Title: Drosophila melanogaster LD24471 – LD24471p [O77477]

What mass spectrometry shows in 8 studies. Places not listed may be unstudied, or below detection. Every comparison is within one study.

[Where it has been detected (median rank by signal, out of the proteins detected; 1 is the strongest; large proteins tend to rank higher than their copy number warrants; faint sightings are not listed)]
flight muscle — #400 of 2200 (1 study)
embryo — #520 of 1600 (1 study)
midgut — #1300 of 2400 (1 study)
larva — #2500 of 5100 (2 studies, 2100 to 3000)
testis — #3000 of 5700 (1 study)
prepupa — #3500 of 6900 (1 study)

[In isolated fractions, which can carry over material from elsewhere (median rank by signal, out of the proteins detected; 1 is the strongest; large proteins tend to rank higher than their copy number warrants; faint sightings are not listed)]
L2-4 cells, chromatin — #850 of 3400 (1 study)
L2-4 cells, final pellet — #880 of 3300 (1 study)
L2-4 cells, membranes — #1200 of 3900 (1 study)

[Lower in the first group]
POLγ exonuclease-deficient mtDNA mutator vs tamas wild-type control, in whole third instar Drosophila melanogaster larvae: 1.7-fold (n=4)
0 h RPF vs -4 h RPF, in midguts of w1118 Drosophila melanogaster animals: 2.8-fold (n=4)

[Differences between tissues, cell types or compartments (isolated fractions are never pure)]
jump muscle vs flight muscle, in Drosophila melanogaster: 4.1-fold lower (n=2)